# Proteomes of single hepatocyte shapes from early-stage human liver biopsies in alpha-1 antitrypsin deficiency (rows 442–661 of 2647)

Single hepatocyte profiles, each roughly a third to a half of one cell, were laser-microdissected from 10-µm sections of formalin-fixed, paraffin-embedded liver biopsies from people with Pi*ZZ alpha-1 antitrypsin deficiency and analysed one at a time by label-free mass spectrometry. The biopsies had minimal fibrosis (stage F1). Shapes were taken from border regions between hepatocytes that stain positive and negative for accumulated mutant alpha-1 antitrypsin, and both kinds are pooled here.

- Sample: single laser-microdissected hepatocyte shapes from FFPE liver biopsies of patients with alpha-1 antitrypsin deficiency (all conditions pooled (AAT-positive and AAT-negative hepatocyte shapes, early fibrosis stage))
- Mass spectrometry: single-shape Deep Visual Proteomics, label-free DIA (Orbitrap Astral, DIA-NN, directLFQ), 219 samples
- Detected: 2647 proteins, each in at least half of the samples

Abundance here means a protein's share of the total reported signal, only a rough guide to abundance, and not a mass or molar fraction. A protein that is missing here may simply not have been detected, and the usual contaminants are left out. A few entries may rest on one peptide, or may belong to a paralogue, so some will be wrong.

- Filamin-A (FLNA): 0.027%, detected in 198 of 219
- ATP synthase peripheral stalk subunit b, mitochondrial (ATP5PB): 0.027%, detected in 218 of 219
- Dihydrolipoyl dehydrogenase, mitochondrial (DLD): 0.027%, detected in 218 of 219
- Large ribosomal subunit protein uL13 (RPL13A): 0.027%
- Non-selective voltage-gated ion channel VDAC1 (VDAC1): 0.027%
- Polyadenylate-binding protein 1 (PABPC1): 0.027%
- ATP-dependent RNA helicase DDX3X (DDX3X): 0.027%
- Histamine N-methyltransferase (HNMT): 0.027%, detected in 216 of 219
- DNA-dependent protein kinase catalytic subunit (PRKDC): 0.027%, detected in 200 of 219
- Cytochrome P450 2E1 (CYP2E1): 0.027%, detected in 185 of 219
- Probable ATP-dependent RNA helicase DDX17 (DDX17): 0.027%, detected in 209 of 219
- Immunoglobulin heavy constant alpha 1 (IGHA1): 0.026%, detected in 218 of 219
- Spliceosome RNA helicase DDX39B (DDX39B): 0.026%, detected in 214 of 219
- Activated RNA polymerase II transcriptional coactivator p15 (SUB1): 0.026%, detected in 207 of 219
- Heat shock 70 kDa protein 1-like (HSPA1L): 0.026%
- Microsomal glutathione S-transferase 2 (MGST2): 0.026%, detected in 215 of 219
- Protein transport protein Sec31A (SEC31A): 0.026%
- Sideroflexin-1 (SFXN1): 0.026%, detected in 216 of 219
- Alpha-actinin-1 (ACTN1): 0.026%, detected in 218 of 219
- Proteasome subunit beta type-6 (PSMB6): 0.026%
- 17-beta-hydroxysteroid dehydrogenase type 2 (HSD17B2): 0.026%
- Heterogeneous nuclear ribonucleoprotein Q (SYNCRIP): 0.026%
- Y-box-binding protein 1 (YBX1): 0.026%, detected in 218 of 219
- Transmembrane emp24 domain-containing protein 10 (TMED10): 0.026%, detected in 218 of 219
- Succinate--CoA ligase [ADP/GDP-forming] subunit alpha, mitochondrial (SUCLG1): 0.026%, detected in 217 of 219
- Enoyl-CoA delta isomerase 2 (ECI2): 0.026%, detected in 217 of 219
- Cytochrome P450 4F11 (CYP4F11): 0.025%, detected in 218 of 219
- Large ribosomal subunit protein uL29 (RPL35): 0.025%, detected in 218 of 219
- Protein NipSnap homolog 1 (NIPSNAP1): 0.025%, detected in 216 of 219
- ADP-ribosylation factor 4 (ARF4): 0.025%
- Phosphoglycerate mutase 1 (PGAM1): 0.025%, detected in 217 of 219
- Small ribosomal subunit protein eS10 (RPS10): 0.025%
- S-formylglutathione hydrolase (ESD): 0.025%, detected in 216 of 219
- Phosphoenolpyruvate carboxykinase, cytosolic [GTP] (PCK1): 0.025%, detected in 217 of 219
- Probable imidazolonepropionase (AMDHD1): 0.025%
- Cytochrome P450 2C8 (CYP2C8): 0.025%, detected in 215 of 219
- Hydroxysteroid dehydrogenase-like protein 2 (HSDL2): 0.025%, detected in 215 of 219
- WD repeat-containing protein 1 (WDR1): 0.025%
- Small ribosomal subunit protein uS10 (RPS20): 0.025%, detected in 218 of 219
- Malate dehydrogenase, cytoplasmic (MDH1): 0.025%
- Collagen alpha-1(VI) chain (COL6A1): 0.025%, detected in 209 of 219
- Far upstream element-binding protein 2 (KHSRP): 0.024%, detected in 207 of 219
- 3-hydroxyisobutyrate dehydrogenase, mitochondrial (HIBADH): 0.024%
- 26S proteasome regulatory subunit 4 (PSMC1): 0.024%
- Proteasome subunit beta type-2 (PSMB2): 0.024%
- T-complex protein 1 subunit theta (CCT8): 0.024%
- Endoplasmic reticulum-Golgi intermediate compartment protein 1 (ERGIC1): 0.024%
- Proteasome subunit alpha type-1 (PSMA1): 0.024%, detected in 218 of 219
- Cytochrome b-c1 complex subunit Rieske, mitochondrial (UQCRFS1): 0.024%, detected in 216 of 219
- Acyl-coenzyme A thioesterase 13 (ACOT13): 0.024%
- Alpha-aminoadipic semialdehyde synthase, mitochondrial (AASS): 0.023%, detected in 215 of 219
- NADH dehydrogenase [ubiquinone] iron-sulfur protein 3, mitochondrial (NDUFS3): 0.023%, detected in 218 of 219
- Aflatoxin B1 aldehyde reductase member 2 (AKR7A2): 0.023%
- Protein transport protein Sec23A (SEC23A): 0.023%, detected in 218 of 219
- Dolichyl-diphosphooligosaccharide--protein glycosyltransferase subunit STT3A (STT3A): 0.023%
- Basement membrane-specific heparan sulfate proteoglycan core protein (HSPG2): 0.023%, detected in 202 of 219
- Single-stranded DNA-binding protein, mitochondrial (SSBP1): 0.023%
- Unconventional myosin-Ib (MYO1B): 0.023%
- 26S proteasome non-ATPase regulatory subunit 2 (PSMD2): 0.023%, detected in 218 of 219
- Elongation factor 1-beta (EEF1B2): 0.023%, detected in 216 of 219
- Ethanolamine-phosphate cytidylyltransferase (PCYT2): 0.023%, detected in 218 of 219
- Protein S100-A8 (S100A8): 0.022%, detected in 203 of 219
- T-complex protein 1 subunit gamma (CCT3): 0.022%
- Isochorismatase domain-containing protein 1 (ISOC1): 0.022%
- T-complex protein 1 subunit zeta (CCT6A): 0.022%
- Peroxisomal 2,4-dienoyl-CoA reductase [(3E)-enoyl-CoA-producing] (DECR2): 0.022%, detected in 216 of 219
- Membrane-associated progesterone receptor component 2 (PGRMC2): 0.022%
- Malectin (MLEC): 0.022%
- Nucleobindin-1 (NUCB1): 0.022%
- Small ribosomal subunit protein uS11 (RPS14): 0.022%
- Catenin alpha-1 (CTNNA1): 0.022%, detected in 218 of 219
- Prostaglandin reductase 1 (PTGR1): 0.021%
- Fructose-bisphosphate aldolase A (ALDOA): 0.021%
- ATP-dependent RNA helicase A (DHX9): 0.021%, detected in 199 of 219
- NADH dehydrogenase [ubiquinone] flavoprotein 1, mitochondrial (NDUFV1): 0.021%, detected in 216 of 219
- Mitochondrial carrier homolog 2 (MTCH2): 0.021%, detected in 218 of 219
- S-methylmethionine--homocysteine S-methyltransferase BHMT2 (BHMT2): 0.021%, detected in 217 of 219
- UDP-glucuronosyltransferase 2B10 (UGT2B10): 0.021%, detected in 216 of 219
- UDP-glucuronosyltransferase 1A6 (UGT1A6): 0.021%, detected in 216 of 219
- Junction plakoglobin (JUP): 0.021%, detected in 218 of 219
- Proteasome subunit beta type-1 (PSMB1): 0.021%, detected in 218 of 219
- Galectin-4 (LGALS4): 0.021%, detected in 200 of 219
- Peptidyl-prolyl cis-trans isomerase FKBP2 (FKBP2): 0.021%
- Receptor expression-enhancing protein 5 (REEP5): 0.021%, detected in 216 of 219
- Adenine phosphoribosyltransferase (APRT): 0.021%, detected in 218 of 219
- Ceruloplasmin (CP): 0.021%
- Cathepsin Z (CTSZ): 0.021%, detected in 217 of 219
- Enoyl-CoA hydratase domain-containing protein 3, mitochondrial (ECHDC3): 0.021%, detected in 200 of 219
- Hydroxyacylglutathione hydrolase, mitochondrial (HAGH): 0.021%, detected in 216 of 219
- ATP synthase F(0) complex subunit e, mitochondrial (ATP5ME): 0.021%, detected in 193 of 219
- Fructose-1,6-bisphosphatase isozyme 2 (FBP2): 0.021%, detected in 218 of 219
- Cullin-associated NEDD8-dissociated protein 1 (CAND1): 0.021%
- Alpha-2-macroglobulin (A2M): 0.021%, detected in 217 of 219
- MICOS complex subunit MIC60 (IMMT): 0.02%, detected in 216 of 219
- Acylamino-acid-releasing enzyme (APEH): 0.02%
- Prolow-density lipoprotein receptor-related protein 1 (LRP1): 0.02%, detected in 217 of 219
- Poly(rC)-binding protein 2 (PCBP2): 0.02%, detected in 218 of 219
- ATP synthase F(1) complex subunit delta, mitochondrial (ATP5F1D): 0.02%
- Lamin-B1 (LMNB1): 0.02%, detected in 205 of 219
- Sulfide:quinone oxidoreductase, mitochondrial (SQOR): 0.02%
- ATP-dependent 6-phosphofructokinase, liver type (PFKL): 0.02%
- Protein LYRIC (MTDH): 0.02%, detected in 215 of 219
- Sarcoplasmic/endoplasmic reticulum calcium ATPase 2 (ATP2A2): 0.02%
- Isoleucine--tRNA ligase, mitochondrial (IARS2): 0.02%, detected in 218 of 219
- Cytochrome b-c1 complex subunit 2, mitochondrial (UQCRC2): 0.02%, detected in 215 of 219
- Complement component 1 Q subcomponent-binding protein, mitochondrial (C1QBP): 0.02%, detected in 217 of 219
- Aspartyl aminopeptidase (DNPEP): 0.02%, detected in 218 of 219
- 2-oxoisovalerate dehydrogenase subunit alpha, mitochondrial (BCKDHA): 0.02%, detected in 213 of 219
- Eukaryotic initiation factor 4A-III (EIF4A3): 0.02%
- Ribonuclease inhibitor (RNH1): 0.02%
- Small COPII coat GTPase SAR1B (SAR1B): 0.02%, detected in 218 of 219
- (3R)-3-hydroxyacyl-CoA dehydrogenase (HSD17B8): 0.02%, detected in 217 of 219
- Retinol dehydrogenase 11 (RDH11): 0.02%, detected in 218 of 219
- TATA-binding protein-associated factor 2N (TAF15): 0.019%, detected in 207 of 219
- Matrin-3 (MATR3): 0.019%, detected in 185 of 219
- UV excision repair protein RAD23 homolog B (RAD23B): 0.019%
- General vesicular transport factor p115 (USO1): 0.019%
- Methylcrotonoyl-CoA carboxylase subunit alpha, mitochondrial (MCCC1): 0.019%, detected in 216 of 219
- Bifunctional purine biosynthesis protein ATIC (ATIC): 0.019%, detected in 217 of 219
- Peroxisomal membrane protein 2 (PXMP2): 0.019%, detected in 215 of 219
- Dihydropteridine reductase (QDPR): 0.019%
- Cytochrome P450 2D6 (CYP2D6): 0.019%, detected in 150 of 219
- T-complex protein 1 subunit beta (CCT2): 0.019%
- 26S proteasome regulatory subunit 6B (PSMC4): 0.019%, detected in 216 of 219
- Glutaryl-CoA dehydrogenase, mitochondrial (GCDH): 0.019%, detected in 215 of 219
- 14-3-3 protein gamma (YWHAG): 0.019%
- Serine hydrolase BPHL (BPHL): 0.019%, detected in 217 of 219
- Cofilin-1 (CFL1): 0.019%
- Alanine--glyoxylate aminotransferase 2, mitochondrial (AGXT2): 0.019%, detected in 217 of 219
- Glutathione S-transferase theta-1 (GSTT1): 0.019%, detected in 218 of 219
- Serine dehydratase-like (SDSL): 0.019%
- Antithrombin-III (SERPINC1): 0.019%
- NADH dehydrogenase [ubiquinone] flavoprotein 2, mitochondrial (NDUFV2): 0.019%, detected in 218 of 219
- Large ribosomal subunit protein eL21 (RPL21): 0.018%, detected in 215 of 219
- Citramalyl-CoA lyase, mitochondrial (CLYBL): 0.018%, detected in 216 of 219
- X-ray repair cross-complementing protein 5 (XRCC5): 0.018%, detected in 201 of 219
- Plastin-2 (LCP1): 0.018%
- Inorganic pyrophosphatase 2, mitochondrial (PPA2): 0.018%, detected in 218 of 219
- Aminopeptidase B (RNPEP): 0.018%, detected in 218 of 219
- Bifunctional phosphoribosylaminoimidazole carboxylase/phosphoribosylaminoimidazole succinocarboxamide synthetase (PAICS): 0.018%
- Echinoderm microtubule-associated protein-like 4 (EML4): 0.018%
- Glutamine amidotransferase-like class 1 domain-containing protein 3, mitochondrial (GATD3): 0.018%, detected in 215 of 219
- Small ribosomal subunit protein uS8 (RPS15A): 0.018%
- T-complex protein 1 subunit epsilon (CCT5): 0.018%, detected in 218 of 219
- Oxaloacetate tautomerase FAHD1, mitochondrial (FAHD1): 0.018%, detected in 218 of 219
- Acyl-coenzyme A synthetase ACSM5, mitochondrial (ACSM5): 0.018%, detected in 216 of 219
- Peptidyl-prolyl cis-trans isomerase FKBP3 (FKBP3): 0.018%, detected in 218 of 219
- Guanine nucleotide-binding protein G(I)/G(S)/G(T) subunit beta-2 (GNB2/GNB1): 0.017%, detected in 215 of 219
- MICOS complex subunit MIC19 (CHCHD3): 0.017%, detected in 218 of 219
- Ras-related protein Rab-7a (RAB7A): 0.017%
- Apolipoprotein E (APOE): 0.017%, detected in 218 of 219
- Large ribosomal subunit protein uL6 (RPL9): 0.017%
- Cytoplasmic dynein 1 heavy chain 1 (DYNC1H1): 0.017%
- Radixin (RDX): 0.017%, detected in 216 of 219
- Na(+)/H(+) exchange regulatory cofactor NHE-RF1 (NHERF1): 0.017%, detected in 217 of 219
- UDP-glucuronosyltransferase 1A9 (UGT1A9): 0.017%, detected in 216 of 219
- Serum paraoxonase/lactonase 3 (PON3): 0.017%, detected in 217 of 219
- Large ribosomal subunit protein uL5 (RPL11): 0.017%
- Hsc70-interacting protein (ST13): 0.017%
- RNA-binding motif protein, X chromosome (RBMX): 0.017%, detected in 196 of 219
- Aminopeptidase N (ANPEP): 0.017%, detected in 207 of 219
- Apolipoprotein B-100 (APOB): 0.017%, detected in 218 of 219
- Eukaryotic translation initiation factor 4 gamma 1 (EIF4G1): 0.017%, detected in 218 of 219
- Sepiapterin reductase (SPR): 0.017%, detected in 218 of 219
- GTP-binding nuclear protein Ran (RAN): 0.017%
- Citrate synthase, mitochondrial (CS): 0.017%, detected in 218 of 219
- Myosin-14 (MYH14): 0.017%
- Acetyl-CoA carboxylase 2 (ACACB): 0.017%, detected in 217 of 219
- 26S proteasome non-ATPase regulatory subunit 11 (PSMD11): 0.017%
- Vesicle-trafficking protein SEC22b (SEC22B): 0.016%, detected in 218 of 219
- Apolipoprotein D (APOD): 0.016%, detected in 217 of 219
- Large ribosomal subunit protein eL28 (RPL28): 0.016%, detected in 215 of 219
- Myosin-10 (MYH10): 0.016%, detected in 217 of 219
- Lactotransferrin (LTF): 0.016%, detected in 201 of 219
- Proteasome subunit alpha type-3 (PSMA3): 0.016%
- Acyl-coenzyme A synthetase ACSM2A, mitochondrial (ACSM2A): 0.016%, detected in 216 of 219
- Cystathionine beta-synthase (CBS): 0.016%
- Mitochondrial dicarboxylate carrier (SLC25A10): 0.016%, detected in 213 of 219
- Glutaminase liver isoform, mitochondrial (GLS2): 0.016%, detected in 203 of 219
- Coatomer subunit beta' (COPB2): 0.016%, detected in 217 of 219
- Lanosterol synthase (LSS): 0.016%, detected in 217 of 219
- Dehydrogenase/reductase SDR family member 1 (DHRS1): 0.016%, detected in 218 of 219
- Tropomyosin alpha-3 chain (TPM3): 0.016%
- Poly(rC)-binding protein 1 (PCBP1): 0.016%
- Phospholysine phosphohistidine inorganic pyrophosphate phosphatase (LHPP): 0.016%
- Farnesyl pyrophosphate synthase (FDPS): 0.016%
- Asialoglycoprotein receptor 1 (ASGR1): 0.016%, detected in 214 of 219
- Peroxiredoxin-like 2A (PRXL2A): 0.016%
- Actin-related protein 3 (ACTR3): 0.016%
- Unconventional myosin-VI (MYO6): 0.016%, detected in 166 of 219
- RNA-splicing ligase RtcB homolog (RTCB): 0.015%, detected in 218 of 219
- Large ribosomal subunit protein eL39 (RPL39/RPL39P5): 0.015%, detected in 218 of 219
- Actin-related protein 2/3 complex subunit 4 (ARPC4): 0.015%
- 26S proteasome regulatory subunit 7 (PSMC2): 0.015%
- Clusterin (CLU): 0.015%
- Probable D-lactate dehydrogenase, mitochondrial (LDHD): 0.015%, detected in 217 of 219
- Corticosteroid-binding globulin (SERPINA6): 0.015%, detected in 147 of 219
- Ethylmalonyl-CoA decarboxylase (ECHDC1): 0.015%
- Lamin-B2 (LMNB2): 0.015%, detected in 204 of 219
- Coatomer subunit beta (COPB1): 0.015%, detected in 214 of 219
- Lysosomal alpha-glucosidase (GAA): 0.015%, detected in 218 of 219
- T-complex protein 1 subunit alpha (TCP1): 0.015%
- Cytochrome P450 4F2 (CYP4F2): 0.015%, detected in 215 of 219
- Very-long-chain enoyl-CoA reductase (TECR): 0.015%, detected in 203 of 219
- Myosin regulatory light chain 12B (MYL12B/MYL12A): 0.015%
- Catenin delta-1 (CTNND1): 0.015%, detected in 215 of 219
- Beta-glucuronidase (GUSB): 0.015%, detected in 210 of 219
- Large ribosomal subunit protein uL3 (RPL3): 0.015%
- Methionine adenosyltransferase 2 subunit beta (MAT2B): 0.015%
- Acid ceramidase (ASAH1): 0.014%, detected in 204 of 219
- DNA damage-binding protein 1 (DDB1): 0.014%
- Parathymosin (PTMS): 0.014%
- Tubulin beta-2A chain (TUBB2A): 0.014%
- Proteasome subunit beta type-7 (PSMB7): 0.014%
- Cytochrome c (CYCS): 0.014%, detected in 218 of 219
- E3 UFM1-protein ligase 1 (UFL1): 0.014%, detected in 214 of 219
- Acyl-CoA-binding protein (DBI): 0.014%, detected in 210 of 219
- Galactose-1-phosphate uridylyltransferase (GALT): 0.014%, detected in 218 of 219
- Stomatin (STOM): 0.014%, detected in 217 of 219
- ELAV-like protein 1 (ELAVL1): 0.014%, detected in 215 of 219